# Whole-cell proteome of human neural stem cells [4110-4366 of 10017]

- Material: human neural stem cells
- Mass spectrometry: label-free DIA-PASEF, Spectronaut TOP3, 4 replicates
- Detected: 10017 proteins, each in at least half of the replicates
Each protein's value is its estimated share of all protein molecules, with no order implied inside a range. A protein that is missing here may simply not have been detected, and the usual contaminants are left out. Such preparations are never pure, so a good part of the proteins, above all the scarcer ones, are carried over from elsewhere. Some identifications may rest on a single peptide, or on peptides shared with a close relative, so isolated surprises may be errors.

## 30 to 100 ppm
- AACS (Acetoacetyl-CoA synthetase)  usual location: cytoplasm and cytosol
- ABAT (4-aminobutyrate aminotransferase, mitochondrial)  usual location: mitochondrion
- ABCA7 (Phospholipid-transporting ATPase ABCA7)  usual location: cell membrane and Golgi
- ABHD16A (Phosphatidylserine lipase ABHD16A)  usual location: membrane
- ABRAXAS1 (BRCA1-A complex subunit Abraxas 1)  usual location: nucleus
- ACAA1 (3-ketoacyl-CoA thiolase, peroxisomal)  usual location: peroxisome
- ACOX1 (Peroxisomal acyl-coenzyme A oxidase 1)  usual location: peroxisome
- ACTA1 (Actin, alpha skeletal muscle)  usual location: cytoplasm and cytoskeleton
- ADI1 (Acireductone dioxygenase)  usual location: cytoplasm and nucleus
- AKT1 (RAC-alpha serine/threonine-protein kinase)  usual location: cytoplasm and nucleus
- ALG3 (Dol-P-Man:Man(5)GlcNAc(2)-PP-Dol alpha-1,3-mannosyltransferase)  usual location: endoplasmic reticulum
- ALK (ALK tyrosine kinase receptor)  usual location: cell membrane
- ANK2 (Ankyrin-2)  usual location: cytoplasm and cytoskeleton
- ANKS1A (Ankyrin repeat and SAM domain-containing protein 1A)  usual location: cytoplasm and cell projection
- ANTXR1 (Anthrax toxin receptor 1)  usual location: cell membrane and cell projection
- APH1B (Gamma-secretase subunit APH-1B)  usual location: membrane
- ARHGEF40 (Rho guanine nucleotide exchange factor 40)  usual location: cytoplasm
- ARIH2 (E3 ubiquitin-protein ligase ARIH2)  usual location: nucleus and cytoplasm
- ASPSCR1 (Tether containing UBX domain for GLUT4)  usual location: endomembrane system and endoplasmic reticulum
- ATAD3A (ATPase family AAA domain-containing protein 3A)  usual location: mitochondrion
- ATG7 (Ubiquitin-like modifier-activating enzyme ATG7)  usual location: cytoplasm and preautophagosomal structure
- ATP6V0C (V-type proton ATPase 16 kDa proteolipid subunit c)  usual location: cytoplasmic vesicle and clathrin-coated vesicle membrane
- ATXN7L3B (Ataxin-7-like protein 3B)  usual location: cytoplasm
- AUP1 (Lipid droplet-regulating VLDL assembly factor AUP1)  usual location: endoplasmic reticulum and lipid droplet
- AXL (Tyrosine-protein kinase receptor UFO)  usual location: cell membrane
- B4GAT1 (Beta-1,4-glucuronyltransferase 1)  usual location: Golgi
- BBC3 (Bcl-2-binding component 3, isoforms 1/2)  usual location: mitochondrion
- BLOC1S2 (Biogenesis of lysosome-related organelles complex 1 subunit 2)  usual location: cytoplasm and cytoskeleton
- BOD1 (Biorientation of chromosomes in cell division protein 1)  usual location: cytoplasm and cytoskeleton
- BSCL2 (Seipin)  usual location: endoplasmic reticulum and lipid droplet
- CAMSAP3 (Calmodulin-regulated spectrin-associated protein 3)  usual location: cytoplasm and cytoskeleton
- CASC3 (Protein CASC3)  usual location: cytoplasm and perinuclear region
- CASP6 (Caspase-6)  usual location: cytoplasm and nucleus
- CBLB (E3 ubiquitin-protein ligase CBL-B)  usual location: cytoplasm
- CBLL1 (E3 ubiquitin-protein ligase Hakai)  usual location: nucleus and nucleoplasm
- CBR4 (3-oxoacyl-[acyl-carrier-protein] reductase)  usual location: mitochondrion
- CCDC167 (Coiled-coil domain-containing protein 167)  usual location: membrane
- CCDC59 (Thyroid transcription factor 1-associated protein 26)  usual location: nucleus
- CCNB2 (G2/mitotic-specific cyclin-B2)
- CCNK (Cyclin-K)  usual location: nucleus
- CCNT2 (Cyclin-T2)  usual location: cytoplasm and perinuclear region
- CDC25C (M-phase inducer phosphatase 3)  usual location: nucleus
- CDK12 (Cyclin-dependent kinase 12)  usual location: nucleus
- CELF2 (CUGBP Elav-like family member 2)  usual location: nucleus and cytoplasm
- CELF3 (CUGBP Elav-like family member 3)  usual location: nucleus and cytoplasm
- CELSR1 (Cadherin EGF LAG seven-pass G-type receptor 1)  usual location: cell membrane
- CEP97 (Centrosomal protein of 97 kDa)  usual location: cytoplasm and cytoskeleton
- CERS1 (Ceramide synthase 1)  usual location: endoplasmic reticulum
- CHCHD6 (MICOS complex subunit MIC25)  usual location: mitochondrion
- CILK1 (Serine/threonine-protein kinase ICK)  usual location: nucleus and cytoplasm
- CIZ1 (Cip1-interacting zinc finger protein)  usual location: nucleus
- CLP1 (Polyribonucleotide 5'-hydroxyl-kinase Clp1)  usual location: nucleus
- CMTM7 (CKLF-like MARVEL transmembrane domain-containing protein 7)  usual location: membrane
- COMMD2 (COMM domain-containing protein 2)  usual location: cytoplasm
- COPS9 (COP9 signalosome complex subunit 9)  usual location: nucleus and cytoplasm
- CPXM1 (Probable carboxypeptidase X1)  usual location: secreted
- CRIP2 (Cysteine-rich protein 2)
- CROT (Peroxisomal carnitine O-octanoyltransferase)  usual location: peroxisome
- CSNK1D (Casein kinase I isoform delta)  usual location: cytoplasm and nucleus
- CTSZ (Cathepsin Z)  usual location: lysosome
- CYP2S1 (Cytochrome P450 2S1)  usual location: endoplasmic reticulum and microsome membrane
- DAB2IP (Disabled homolog 2-interacting protein)  usual location: cytoplasm and cell membrane
- DAPK3 (Death-associated protein kinase 3)  usual location: nucleus and pml body
- DAXX (Death domain-associated protein 6)  usual location: cytoplasm and nucleus
- DCAF5 (DDB1- and CUL4-associated factor 5)
- DCBLD2 (Discoidin, CUB and LCCL domain-containing protein 2)  usual location: membrane
- DCP1A (mRNA-decapping enzyme 1A)  usual location: cytoplasm and p-body
- DCUN1D5 (DCN1-like protein 5)  usual location: nucleus and cytoplasm
- DERL2 (Derlin-2)  usual location: endoplasmic reticulum
- DHRS7B (Dehydrogenase/reductase SDR family member 7B)  usual location: endoplasmic reticulum
- DHTKD1 (2-oxoadipate dehydrogenase complex component E1)  usual location: mitochondrion
- DMAC2 (Distal membrane-arm assembly complex protein 2)  usual location: mitochondrion
- DNAJC21 (DnaJ homolog subfamily C member 21)  usual location: cytoplasm and nucleus
- DST (Dystonin)  usual location: cytoplasm and cytoskeleton
- DUSP23 (Dual specificity protein phosphatase 23)  usual location: cytoplasm and cytosol
- DYNLRB1 (Dynein light chain roadblock-type 1)  usual location: cytoplasm and cytoskeleton
- EDEM3 (ER degradation-enhancing alpha-mannosidase-like protein 3)  usual location: endoplasmic reticulum
- EFNB3 (Ephrin-B3)  usual location: membrane
- EPM2AIP1 (EPM2A-interacting protein 1)  usual location: endoplasmic reticulum
- ERCC4 (DNA repair endonuclease XPF)  usual location: nucleus and chromosome
- ERLEC1 (Endoplasmic reticulum lectin 1)  usual location: endoplasmic reticulum
- ESPL1 (Separin)  usual location: cytoplasm and nucleus
- EXOC3 (Exocyst complex component 3)  usual location: cytoplasm and perinuclear region
- FAM171A2 (Protein FAM171A2)  usual location: membrane
- FAM91A1 (Protein FAM91A1)  usual location: Golgi and cytoplasmic vesicle
- FBLN1 (Fibulin-1)  usual location: secreted and extracellular space
- FBXO7 (F-box only protein 7)  usual location: cytoplasm and nucleus
- FCF1 (rRNA-processing protein FCF1 homolog)  usual location: nucleus and nucleolus
- FGF2 (Fibroblast growth factor 2)  usual location: secreted and nucleus
- FKBP7 (Peptidyl-prolyl cis-trans isomerase FKBP7)  usual location: endoplasmic reticulum
- FN3KRP (Ketosamine-3-kinase)
- GABARAP (Gamma-aminobutyric acid receptor-associated protein)  usual location: cytoplasmic vesicle and autophagosome membrane
- GARIN5B (Golgi-associated RAB2 interactor protein 5B)
- GET4 (Golgi to ER traffic protein 4 homolog)  usual location: cytoplasm and cytosol
- GLE1 (mRNA export factor GLE1)  usual location: nucleus and cytoplasm
- GOLGA3 (Golgin subfamily A member 3)  usual location: cytoplasm and Golgi
- GOSR2 (Golgi SNAP receptor complex member 2)  usual location: Golgi and endoplasmic reticulum
- GPATCH4 (G patch domain-containing protein 4)
- GPCPD1 (Glycerophosphocholine phosphodiesterase GPCPD1)  usual location: cytoplasm and cytosol
- GREB1 (Protein GREB1)  usual location: membrane
- HACD2 (Very-long-chain (3R)-3-hydroxyacyl-CoA dehydratase 2)  usual location: endoplasmic reticulum
- HARS2 (Histidine--tRNA ligase, mitochondrial)  usual location: mitochondrion
- HAUS5 (HAUS augmin-like complex subunit 5)  usual location: cytoplasm and cytoskeleton
- HGSNAT (Heparan-alpha-glucosaminide N-acetyltransferase)  usual location: lysosome
- HINT3 (Adenosine 5'-monophosphoramidase HINT3)  usual location: cytoplasm and nucleus
- HMCN2 (Hemicentin-2)  usual location: secreted and extracellular space
- HOMER1 (Homer protein homolog 1)  usual location: cytoplasm and postsynaptic density
- HSPA4L (Heat shock 70 kDa protein 4L)  usual location: cytoplasm and nucleus
- HYPK (Huntingtin-interacting protein K)  usual location: nucleus and cytoplasm
- IBA57 (Iron-sulfur cluster assembly factor IBA57, mitochondrial)  usual location: mitochondrion
- INF2 (Inverted formin-2)  usual location: cytoplasm and perinuclear region
- INTS2 (Integrator complex subunit 2)  usual location: nucleus and cytoplasm
- IQGAP3 (Ras GTPase-activating-like protein IQGAP3)
- IRF3 (Interferon regulatory factor 3)  usual location: cytoplasm and nucleus
- ISCA1 (Iron-sulfur cluster assembly 1 homolog, mitochondrial)  usual location: mitochondrion
- JUND (Transcription factor JunD)  usual location: nucleus
- KBTBD7 (Kelch repeat and BTB domain-containing protein 7)  usual location: cytoplasm and nucleus
- KHDC4 (KH homology domain-containing protein 4)  usual location: nucleus and cytoplasm
- KIF14 (Kinesin-like protein KIF14)  usual location: nucleus and cytoplasm
- KIF20B (Kinesin-like protein KIF20B)  usual location: nucleus and cytoplasm
- KIN (DNA/RNA-binding protein KIN17)  usual location: nucleus and cytoplasm
- KIRREL1 (Kin of IRRE-like protein 1)  usual location: cell membrane
- KLHL22 (Kelch-like protein 22)  usual location: cytoplasm and cytosol
- LETM2 (LETM1 domain-containing protein LETM2, mitochondrial)  usual location: mitochondrion
- LHPP (Phospholysine phosphohistidine inorganic pyrophosphate phosphatase)  usual location: cytoplasm and nucleus
- LMCD1 (LIM and cysteine-rich domains protein 1)  usual location: cytoplasm and nucleus
- LYRM2 (LYR motif-containing protein 2)  usual location: mitochondrion
- MACROH2A2 (Core histone macro-H2A.2)  usual location: nucleus and chromosome
- MAD2L1BP (MAD2L1-binding protein)  usual location: nucleus and cytoplasm
- MASTL (Serine/threonine-protein kinase greatwall)  usual location: cytoplasm and cytoskeleton
- MBIP (MAP3K12-binding inhibitory protein 1)  usual location: nucleus and cytoplasm
- MECR (Enoyl-[acyl-carrier-protein] reductase, mitochondrial)  usual location: mitochondrion and cytoplasm
- MED18 (Mediator of RNA polymerase II transcription subunit 18)  usual location: nucleus
- MED25 (Mediator of RNA polymerase II transcription subunit 25)  usual location: nucleus
- MFSD1 (Lysosomal dipeptide transporter MFSD1)  usual location: lysosome
- MFSD11 (UNC93-like protein MFSD11)  usual location: membrane
- MICAL3 ([F-actin]-monooxygenase MICAL3)  usual location: cytoplasm and cell cortex
- MICOS10 (MICOS complex subunit MIC10)  usual location: mitochondrion
- MIER1 (Mesoderm induction early response protein 1)  usual location: nucleus and cytoplasm
- MIOS (GATOR2 complex protein MIOS)  usual location: lysosome
- MMGT1 (ER membrane protein complex subunit 5)  usual location: endoplasmic reticulum and Golgi
- MPRIP (Myosin phosphatase Rho-interacting protein)  usual location: cytoplasm and cytoskeleton
- MRPL10 (Large ribosomal subunit protein uL10m)  usual location: mitochondrion
- MRPL20 (Large ribosomal subunit protein bL20m)  usual location: mitochondrion
- MRPS17 (Small ribosomal subunit protein uS17m)  usual location: mitochondrion
- MT-CYB (Cytochrome b)  usual location: mitochondrion
- MTCL2 (Microtubule cross-linking factor 2)  usual location: cytoplasm and cytoskeleton
- MTX3 (Metaxin-3)  usual location: mitochondrion
- MYADM (Myeloid-associated differentiation marker)  usual location: membrane
- NAA16 (N-alpha-acetyltransferase 16, NatA auxiliary subunit)
- NACA (Nascent polypeptide-associated complex subunit alpha, muscle-specific form)  usual location: cytoplasm and nucleus
- NCBP3 (Nuclear cap-binding protein subunit 3)  usual location: nucleus and cytoplasm
- NCOR2 (Nuclear receptor corepressor 2)  usual location: nucleus
- NDUFAF4 (NADH dehydrogenase [ubiquinone] 1 alpha subcomplex assembly factor 4)  usual location: mitochondrion and membrane
- NDUFV2 (NADH dehydrogenase [ubiquinone] flavoprotein 2, mitochondrial)  usual location: mitochondrion
- NECAP2 (Adaptin ear-binding coat-associated protein 2)  usual location: cytoplasmic vesicle and clathrin-coated vesicle membrane
- NFYC (Nuclear transcription factor Y subunit gamma)  usual location: nucleus
- NKRF (NF-kappa-B-repressing factor)  usual location: nucleus and nucleolus
- NLRX1 (NLR family member X1)  usual location: mitochondrion
- NMT2 (Glycylpeptide N-tetradecanoyltransferase 2)  usual location: cytoplasm and membrane
- NSA2 (Ribosome biogenesis protein NSA2 homolog)  usual location: nucleus and nucleolus
- NSMCE2 (E3 SUMO-protein ligase NSE2)  usual location: nucleus and chromosome
- NUBP2 (Cytosolic Fe-S cluster assembly factor NUBP2)  usual location: nucleus and cytoplasm
- NUDT9 (ADP-ribose pyrophosphatase, mitochondrial)  usual location: mitochondrion
- OCIAD2 (OCIA domain-containing protein 2)  usual location: endosome and mitochondrion
- OCLN (Occludin)  usual location: cell membrane and cell junction
- OGFOD3 (2-oxoglutarate and iron-dependent oxygenase domain-containing protein 3)  usual location: membrane
- OSBPL11 (Oxysterol-binding protein-related protein 11)  usual location: late endosome membrane and Golgi
- OTULIN (Ubiquitin thioesterase otulin)  usual location: cytoplasm
- OVCA2 (Esterase OVCA2)
- OXA1L (Mitochondrial inner membrane protein OXA1L)  usual location: mitochondrion
- PAXX (Protein PAXX)  usual location: nucleus and chromosome
- PCLAF (PCNA-associated factor)  usual location: nucleus and cytoplasm
- PCYOX1L (Prenylcysteine oxidase 1-like)  usual location: secreted
- PEX10 (Peroxisome biogenesis factor 10)  usual location: peroxisome
- PIP4K2C (Phosphatidylinositol 5-phosphate 4-kinase type-2 gamma)  usual location: endoplasmic reticulum and cytoplasm
- PITPNM1 (Membrane-associated phosphatidylinositol transfer protein 1)  usual location: cytoplasm and Golgi
- PKD2 (Polycystin-2)  usual location: cell projection and cilium membrane
- PLGRKT (Plasminogen receptor (KT))  usual location: cell membrane
- PPCS (Phosphopantothenate--cysteine ligase)
- PPM1L (Protein phosphatase 1L)  usual location: membrane
- PPOX (Protoporphyrinogen oxidase)  usual location: mitochondrion
- PRCC (Proline-rich protein PRCC)  usual location: nucleus
- PRKAB2 (5'-AMP-activated protein kinase subunit beta-2)
- PRKACA (cAMP-dependent protein kinase catalytic subunit alpha)  usual location: cytoplasm and cell membrane
- PRKCI (Protein kinase C iota type)  usual location: cytoplasm and membrane
- PRTFDC1 (Phosphoribosyltransferase domain-containing protein 1)
- PRUNE1 (Exopolyphosphatase PRUNE1)  usual location: cytoplasm and nucleus
- PTCD1 (Pentatricopeptide repeat-containing protein 1, mitochondrial)  usual location: mitochondrion
- PTGR2 (Prostaglandin reductase 2)  usual location: cytoplasm
- PUM2 (Pumilio homolog 2)  usual location: cytoplasm and cytoplasmic granule
- RAB2B (Ras-related protein Rab-2B)  usual location: cell membrane and endoplasmic reticulum
- RAB4B (Ras-related protein Rab-4B)  usual location: cell membrane and early endosome membrane
- RAD17 (Cell cycle checkpoint protein RAD17)  usual location: nucleus and chromosome
- RAD18 (E3 ubiquitin-protein ligase RAD18)  usual location: nucleus and cytoplasm
- RAPGEF1 (Rap guanine nucleotide exchange factor 1)  usual location: early endosome
- RAPH1 (Ras-associated and pleckstrin homology domains-containing protein 1)  usual location: cell membrane and cell projection
- RBM48 (RNA-binding protein 48)
- RCE1 (CAAX prenyl protease 2)  usual location: endoplasmic reticulum
- REPIN1 (DNA-binding protein REPIN1)  usual location: nucleus and cytoplasm
- REXO2 (Oligoribonuclease, mitochondrial)  usual location: mitochondrion and cytoplasm
- RFX1 (MHC class II regulatory factor RFX1)  usual location: nucleus
- RNF170 (E3 ubiquitin-protein ligase RNF170)  usual location: endoplasmic reticulum
- ROR2 (Tyrosine-protein kinase transmembrane receptor ROR2)  usual location: cell membrane
- RPS6KA1 (Ribosomal protein S6 kinase alpha-1)  usual location: nucleus and cytoplasm
- RRAS (Ras-related protein R-Ras)  usual location: cell membrane
- RRM2B (Ribonucleoside-diphosphate reductase subunit M2 B)  usual location: cytoplasm and nucleus
- RSBN1 (Lysine-specific demethylase 9)  usual location: nucleus
- SAP18 (Histone deacetylase complex subunit SAP18)  usual location: nucleus and cytoplasm
- SCFD2 (Sec1 family domain-containing protein 2)
- SKIL (Ski-like protein)
- SLC30A7 (Zinc transporter 7)  usual location: Golgi and cytoplasmic vesicle
- SMC5 (Structural maintenance of chromosomes protein 5)  usual location: nucleus and chromosome
- SMDT1 (Essential MCU regulator, mitochondrial)  usual location: mitochondrion
- SMG6 (Telomerase-binding protein EST1A)  usual location: nucleus and nucleolus
- SNAP23 (Synaptosomal-associated protein 23)  usual location: cell membrane and synapse
- SOX21 (Transcription factor SOX-21)  usual location: nucleus
- SPOUT1 (28S rRNA (uridine-N(3))-methyltransferase)  usual location: cytoplasm and cytoskeleton
- SRBD1 (S1 RNA-binding domain-containing protein 1)
- SUDS3 (Sin3 histone deacetylase corepressor complex component SDS3)  usual location: nucleus
- SUMO1 (Small ubiquitin-related modifier 1)  usual location: nucleus and cytoplasm
- SYT1 (Synaptotagmin-1)  usual location: cytoplasmic vesicle and secretory vesicle membrane
- TBP (TATA-box-binding protein)  usual location: nucleus
- TENM3 (Teneurin-3)  usual location: cell membrane and cell projection
- TIMM8A (Mitochondrial import inner membrane translocase subunit Tim8 A)  usual location: mitochondrion
- TRA2A (Transformer-2 protein homolog alpha)  usual location: nucleus
- TRAPPC11 (Trafficking protein particle complex subunit 11)  usual location: Golgi
- TRAPPC13 (Trafficking protein particle complex subunit 13)
- TRNT1 (CCA tRNA nucleotidyltransferase 1, mitochondrial)  usual location: mitochondrion and cytoplasm
- TSPAN14 (Tetraspanin-14)  usual location: cell membrane
- TSPAN15 (Tetraspanin-15)  usual location: cell membrane and late endosome membrane
- TSPAN18 (Tetraspanin-18)  usual location: membrane
- TTC4 (Tetratricopeptide repeat protein 4)  usual location: nucleus and nucleoplasm
- TUBG1 (Tubulin gamma-1 chain)  usual location: cytoplasm and cytoskeleton
- TUBGCP4 (Gamma-tubulin complex component 4)  usual location: cytoplasm and cytoskeleton
- TXLNG (Gamma-taxilin)  usual location: nucleus and cytoplasm
- ULK1 (Serine/threonine-protein kinase ULK1)  usual location: cytoplasm and cytosol
- UNG (Uracil-DNA glycosylase)  usual location: mitochondrion and nucleus
- UQCR11 (Cytochrome b-c1 complex subunit 10)  usual location: mitochondrion
- USP16 (Ubiquitin carboxyl-terminal hydrolase 16)  usual location: nucleus and cytoplasm
- USP6NL (USP6 N-terminal-like protein)  usual location: Golgi and cytoplasmic vesicle
- VCPIP1 (Deubiquitinating protein VCPIP1)  usual location: nucleus and cytoplasm
- VPS37B (Vacuolar protein sorting-associated protein 37B)  usual location: late endosome membrane
- VWA8 (von Willebrand factor A domain-containing protein 8)  usual location: mitochondrion and peroxisome
- WAPL (Wings apart-like protein homolog)  usual location: nucleus and chromosome
- WDR13 (WD repeat-containing protein 13)  usual location: nucleus
- WDR73 (Integrator complex assembly factor WDR73)  usual location: cytoplasm and cytoskeleton
- WDR74 (WD repeat-containing protein 74)  usual location: nucleus and nucleolus
- WIPF2 (WAS/WASL-interacting protein family member 2)  usual location: cytoplasm and cytoskeleton
- XPC (DNA repair protein complementing XP-C cells)  usual location: nucleus and chromosome
- YEATS2 (YEATS domain-containing protein 2)  usual location: nucleus
- ZBTB10 (Zinc finger and BTB domain-containing protein 10)  usual location: nucleus
- ZBTB18 (Zinc finger and BTB domain-containing protein 18)  usual location: nucleus
- ZC4H2 (Zinc finger C4H2 domain-containing protein)  usual location: cytoplasm and nucleus
- ZMIZ1 (Zinc finger MIZ domain-containing protein 1)  usual location: nucleus and nucleoplasm
- ZNF579 (Zinc finger protein 579)  usual location: nucleus
- ZYG11B (Protein zyg-11 homolog B)  usual location: cytoplasm